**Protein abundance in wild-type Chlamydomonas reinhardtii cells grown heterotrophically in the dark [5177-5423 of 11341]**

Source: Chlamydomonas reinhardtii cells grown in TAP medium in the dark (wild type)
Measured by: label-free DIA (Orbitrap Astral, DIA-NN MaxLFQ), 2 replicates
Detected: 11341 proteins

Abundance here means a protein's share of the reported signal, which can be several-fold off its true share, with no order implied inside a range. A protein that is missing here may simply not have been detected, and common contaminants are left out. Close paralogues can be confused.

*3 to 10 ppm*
Gene	Description
CFAP61	Cilia- and flagella-associated protein 61
CHLRE_01g002250v5	N-acetyltransferase domain-containing protein
CHLRE_01g010100v5	N-acetyltransferase domain-containing protein
CHLRE_01g011450v5	Uncharacterized protein
CHLRE_01g012800v5	Uncharacterized protein
CHLRE_01g013500v5	Hemerythrin-like domain-containing protein
CHLRE_01g017200v5	peptidylprolyl isomerase
CHLRE_01g025300v5	Putative Rad51B protein
CHLRE_01g026250v5	Alpha-galactosidase
CHLRE_01g027500v5	B30.2/SPRY domain-containing protein
CHLRE_01g029850v5	non-specific serine/threonine protein kinase
CHLRE_01g032000v5	Vacuolar protein 8
CHLRE_01g033516v5	Uncharacterized protein
CHLRE_01g044750v5	Sulfotransferase
CHLRE_01g045800v5	Uncharacterized protein
CHLRE_01g049450v5	Uncharacterized protein
CHLRE_01g051750v5	Uncharacterized protein
CHLRE_01g058521v5	GDP-Man:Man(3)GlcNAc(2)-PP-Dol alpha-1,2-mannosyltransferase
CHLRE_02g078750v5	Uncharacterized protein
CHLRE_02g080500v5	Uncharacterized protein
CHLRE_02g086750v5	RPA43 OB domain-containing protein
CHLRE_02g088500v5	SnoaL-like domain-containing protein
CHLRE_02g089850v5	FACT complex subunit SSRP1
CHLRE_02g091450v5	Uncharacterized protein
CHLRE_02g091900v5	Uncharacterized protein
CHLRE_02g094350v5	Importin subunit alpha
CHLRE_02g095081v5	Uncharacterized protein
CHLRE_02g095149v5	Uncharacterized protein
CHLRE_02g095600v5	Uncharacterized protein
CHLRE_02g101100v5	DDRGK domain-containing protein 1
CHLRE_02g101800v5	Prokaryotic-type class I peptide chain release factors domain-containing protein
CHLRE_02g102400v5	DNA-directed RNA polymerase subunit
CHLRE_02g102950v5	protein-serine/threonine phosphatase
CHLRE_02g106000v5	IBR domain-containing protein
CHLRE_02g110600v5	Uncharacterized protein
CHLRE_02g110650v5	O-fucosyltransferase family protein
CHLRE_02g117950v5	Uncharacterized protein
CHLRE_02g142050v5	Uncharacterized protein
CHLRE_02g144001v5	Uncharacterized protein
CHLRE_02g144050v5	EGF-like domain-containing protein
CHLRE_03g143867v5	Protein kinase domain-containing protein
CHLRE_03g148100v5	Cytochrome b5 heme-binding domain-containing protein
CHLRE_03g152800v5	AB hydrolase-1 domain-containing protein
CHLRE_03g154700v5	Damage-control phosphatase ARMT1-like metal-binding domain-containing protein
CHLRE_03g156350v5	Uncharacterized protein
CHLRE_03g156700v5	Uncharacterized protein
CHLRE_03g163150v5	ShKT domain-containing protein
CHLRE_03g168050v5	Bromo domain-containing protein
CHLRE_03g172700v5	Uncharacterized protein
CHLRE_03g173450v5	Rieske domain-containing protein
CHLRE_03g174050v5	ABC transporter, multidrug resistance associated protein
CHLRE_03g183000v5	Uncharacterized protein
CHLRE_03g183300v5	CBM20 domain-containing protein
CHLRE_03g192250v5	Pherophorin domain-containing protein
CHLRE_03g193100v5	Uncharacterized protein
CHLRE_03g202100v5	Uncharacterized protein
CHLRE_03g202750v5	Uncharacterized protein
CHLRE_03g205350v5	3'-5' exonuclease domain-containing protein
CHLRE_03g207041v5	Serine aminopeptidase S33 domain-containing protein
CHLRE_04g214097v5	DEX1 C-terminal domain-containing protein
CHLRE_04g214100v5	Sirohydrochlorin cobaltochelatase
CHLRE_04g215550v5	Uncharacterized protein
CHLRE_04g217450v5	Protein phosphatase inhibitor 2
CHLRE_04g217947v5	Uncharacterized protein
CHLRE_04g217954v5	Cation-transporting P-type ATPase N-terminal domain-containing protein
CHLRE_04g223000v5	RAVE complex protein Rav1 C-terminal domain-containing protein
CHLRE_04g223450v5	Uncharacterized protein
CHLRE_04g226950v5	Nas2 N-terminal domain-containing protein
CHLRE_05g233350v5	Uncharacterized protein
CHLRE_05g234658v5	Uncharacterized protein
CHLRE_05g244400v5	Nucleotide-diphospho-sugar transferase domain-containing protein
CHLRE_05g245150v5	Amine oxidase domain-containing protein
CHLRE_06g264250v5	Uncharacterized protein
CHLRE_06g264400v5	SANT domain-containing protein
CHLRE_06g272150v5	Uncharacterized protein
CHLRE_06g274600v5	Uncharacterized protein
CHLRE_06g278138v5	RAP domain-containing protein
CHLRE_06g278189v5	Cation/H+ exchanger transmembrane domain-containing protein
CHLRE_06g283150v5	Peroxisome biogenesis 22-like
CHLRE_06g286350v5	Methyltransferase type 11 domain-containing protein
CHLRE_06g289150v5	Cation efflux protein transmembrane domain-containing protein
CHLRE_06g293250v5	C-CAP/cofactor C-like domain-containing protein
CHLRE_06g297016v5	DNA 3'-5' helicase
CHLRE_06g299200v5	AAA+ ATPase domain-containing protein
CHLRE_06g303850v5	Uncharacterized protein
CHLRE_06g308050v5	Pherophorin domain-containing protein
CHLRE_07g316600v5	protein-tyrosine-phosphatase
CHLRE_07g321650v5	Cyclin-like domain-containing protein
CHLRE_07g325550v5	Diacylglycerol kinase
CHLRE_07g326200v5	Uncharacterized protein
CHLRE_07g327079v5	Flavin reductase like domain-containing protein
CHLRE_07g328550v5	Pep3/Vps18 beta-propeller domain-containing protein
CHLRE_07g330700v5	Cilia- and flagella-associated protein 91
CHLRE_07g338300v5	Fibronectin type-III domain-containing protein
CHLRE_07g340950v5	Nucleotide-diphospho-sugar transferase domain-containing protein
CHLRE_07g345300v5	UDP-N-acetylglucosamine diphosphorylase
CHLRE_07g345850v5	Uncharacterized protein
CHLRE_07g346100v5	Endonuclease V
CHLRE_07g347980v5	ABC1 atypical kinase-like domain-containing protein
CHLRE_07g348800v5	Uncharacterized protein
CHLRE_07g349600v5	Core domain-containing protein
CHLRE_07g354100v5	Elongator complex protein 3
CHLRE_07g356150v5	CAAX prenyl protease
CHLRE_07g357650v5	Inhibitor of growth protein N-terminal histone-binding domain-containing protein
CHLRE_08g358564v5	Heterokaryon incompatibility domain-containing protein
CHLRE_08g359200v5	Uncharacterized protein
CHLRE_08g370500v5	gamma-glutamylcyclotransferase
CHLRE_08g374400v5	Probable cytosolic iron-sulfur protein assembly protein CIAO1 homolog
CHLRE_08g377200v5	Uncharacterized protein
CHLRE_08g378300v5	Uncharacterized protein
CHLRE_08g378601v5	Uncharacterized protein
CHLRE_08g381650v5	Uncharacterized protein
CHLRE_08g382515v5	CTLH domain-containing protein
CHLRE_08g383950v5	Uncharacterized protein
CHLRE_09g386167v5	Methyltransferase domain-containing protein
CHLRE_09g386250v5	Methyltransferase domain-containing protein
CHLRE_09g390350v5	Protein-tyrosine sulfotransferase
CHLRE_09g392766v5	Uncharacterized protein
CHLRE_09g392950v5	tRNA/rRNA methyltransferase SpoU type domain-containing protein
CHLRE_09g394658v5	NADP-dependent oxidoreductase domain-containing protein
CHLRE_09g394954v5	VTT domain-containing protein
CHLRE_09g395400v5	Uncharacterized protein
CHLRE_09g397250v5	Fatty acid desaturase domain-containing protein
CHLRE_09g399326v5	Mitochondrial carrier protein
CHLRE_09g399912v5	ERD4-related membrane protein
CHLRE_09g400293v5	VOC domain-containing protein
CHLRE_09g400997v5	Uncharacterized protein
CHLRE_09g401100v5	TLC domain-containing protein
CHLRE_09g401150v5	Uncharacterized protein
CHLRE_09g403550v5	Uncharacterized protein
CHLRE_09g408250v5	Tr-type G domain-containing protein
CHLRE_09g410200v5	Uncharacterized protein
CHLRE_09g411250v5	Flagellar associated protein
CHLRE_09g413500v5	Glycosyl transferase CAP10 domain-containing protein
CHLRE_09g415400v5	Uncharacterized protein
CHLRE_09g416100v5	J domain-containing protein
CHLRE_09g416900v5	Uncharacterized protein
CHLRE_10g419600v5	Cyclic phosphodiesterase
CHLRE_10g422500v5	Peptide-N-glycosidase F N-terminal domain-containing protein
CHLRE_10g423350v5	Uncharacterized protein
CHLRE_10g428350v5	Uncharacterized protein
CHLRE_10g428550v5	Pterin-binding domain-containing protein
CHLRE_10g436900v5	Phosphatidate cytidylyltransferase, mitochondrial
CHLRE_10g439700v5	RRM domain-containing protein
CHLRE_10g441250v5	Transmembrane protein 231
CHLRE_10g444750v5	Uncharacterized protein
CHLRE_10g452200v5	Virilizer N-terminal domain-containing protein
CHLRE_10g453100v5	LMBR1-like membrane protein
CHLRE_10g454550v5	Cytochrome c oxidase assembly protein COX19
CHLRE_10g455950v5	NAD(P)H dehydrogenase (quinone)
CHLRE_10g459000v5	Aminomethyltransferase folate-binding domain-containing protein
CHLRE_10g461150v5	Uncharacterized protein
CHLRE_10g466000v5	Cytochrome c oxidase assembly factor 6
CHLRE_11g467500v5	MHD2 domain-containing protein
CHLRE_11g467526v5	N-acetyltransferase domain-containing protein
CHLRE_11g467693v5	Uncharacterized protein
CHLRE_11g467711v5	chloroplast protein-transporting ATPase
CHLRE_11g467757v5	Uncharacterized protein
CHLRE_11g475450v5	Ataxin-3 homolog
CHLRE_11g478528v5	Uncharacterized protein
CHLRE_11g482750v5	Importin N-terminal domain-containing protein
CHLRE_12g483750v5	Uncharacterized protein
CHLRE_12g486700v5	Uncharacterized protein
CHLRE_12g491050v5	Uncharacterized protein
CHLRE_12g497750v5	Trehalose 6-phosphate phosphatase
CHLRE_12g498850v5	cathepsin X
CHLRE_12g503800v5	SET domain-containing protein
CHLRE_12g509350v5	EF-hand domain-containing protein
CHLRE_12g513650v5	Uncharacterized protein
CHLRE_12g515600v5	Uncharacterized protein
CHLRE_12g518050v5	Flagellar associated protein
CHLRE_12g520400v5	Large ribosomal subunit protein uL4m
CHLRE_12g521700v5	starch synthase
CHLRE_12g526950v5	TFIID subunit TAF5 NTD2 domain-containing protein
CHLRE_12g530050v5	Inositol polyphosphate-related phosphatase domain-containing protein
CHLRE_12g537700v5	Uncharacterized protein
CHLRE_12g539750v5	DEK-C domain-containing protein
CHLRE_12g540700v5	Uncharacterized protein
CHLRE_12g547800v5	3-beta hydroxysteroid dehydrogenase/isomerase domain-containing protein
CHLRE_12g549050v5	Strictosidine synthase conserved region domain-containing protein
CHLRE_12g549150v5	Uncharacterized protein
CHLRE_12g549950v5	Vesicle transport protein
CHLRE_13g564500v5	Uncharacterized protein
CHLRE_13g568050v5	Protein kinase domain-containing protein
CHLRE_13g572000v5	Uncharacterized protein
CHLRE_13g581550v5	tRNA(His) guanylyltransferase
CHLRE_13g585850v5	UDP-N-acetylglucosamine transferase subunit ALG13
CHLRE_13g589650v5	Uncharacterized protein
CHLRE_13g604200v5	Uncharacterized protein
CHLRE_14g608970v5	Large ribosomal subunit protein bL34m
CHLRE_14g614000v5	Transmembrane protein
CHLRE_14g629050v5	Uncharacterized protein
CHLRE_14g631200v5	IC97/Casc1 N-terminal domain-containing protein
CHLRE_15g638101v5	YkgJ family cysteine cluster protein
CHLRE_15g641750v5	CHY-type domain-containing protein
CHLRE_16g649100v5	Protein kinase domain-containing protein
CHLRE_16g650000v5	NAD-dependent epimerase/dehydratase domain-containing protein
CHLRE_16g650750v5	EF-hand domain-containing protein
CHLRE_16g655650v5	SnoaL-like domain-containing protein
CHLRE_16g661800v5	Uncharacterized protein
CHLRE_16g668950v5	Peptidase M14 domain-containing protein
CHLRE_16g674000v5	Uncharacterized protein
CHLRE_16g678100v5	Vacuolar protein sorting-associated protein 28 homolog
CHLRE_16g679164v5	Uncharacterized protein
CHLRE_16g679200v5	Peroxisomal ATPase PEX1
CHLRE_16g680100v5	RNA methyltransferase
CHLRE_16g680790v5	Pherophorin domain-containing protein
CHLRE_16g684100v5	Uncharacterized protein
CHLRE_16g688000v5	Mitochondrial carrier protein
CHLRE_16g690655v5	Uncharacterized protein
CHLRE_16g691215v5	Hikeshi-like domain-containing protein
CHLRE_16g693203v5	ABC transporter domain-containing protein
CHLRE_16g694204v5	RNA polymerase-associated protein LEO1
CHLRE_16g695950v5	Mitochondrial carrier protein
CHLRE_17g717150v5	Cilia- and flagella-associated protein 263
CHLRE_17g718800v5	Calcineurin-like phosphoesterase domain-containing protein
CHLRE_17g718850v5	Replication protein A subunit
CHLRE_17g721950v5	RBR-type E3 ubiquitin transferase
CHLRE_17g722200v5	Large ribosomal subunit protein uL11m
CHLRE_17g725950v5	Sulfotransferase
CHLRE_17g727050v5	Uncharacterized protein
CHLRE_17g731500v5	Right handed beta helix domain-containing protein
CHLRE_17g733950v5	Endonuclease/exonuclease/phosphatase domain-containing protein
CHLRE_17g739300v5	Secondary thiamine-phosphate synthase enzyme
CHLRE_17g741100v5	Splicing factor YJU2
CHLRE_17g746647v5	PUM-HD domain-containing protein
CHLRE_18g749697v5	Fucosyltransferase
Cre01.g038750_4532.1.p	
Cre02.g095900_4532.1.p	
Cre03.g800412_4532.1.p	
Cre04.g218800_4532.1.p	
Cre05.g800510_4532.1.p	
Cre07.g335800_4532.1.p	
Cre07.g351150_4532.1.p	
Cre08.g379350_4532.1.p	
Cre09.g800969_4532.1.p	
Cre10.g427600_4532.1.p	
Cre10.g429050_4532.1.p	
Cre12.g801486_4532.1.p	
Cre15.g801738_4532.1.p	
Cre16.g801943_4532.1.p	
Cre17.g802036_4532.1.p	
FAP73	Cilia- and flagella-associated protein 73
FEN1	Flap endonuclease 1
IFT43	Intraflagellar transport protein 43
LIP1P	Lipoyl synthase, chloroplastic
SLT1	Sodium/sulfate cotransporter 1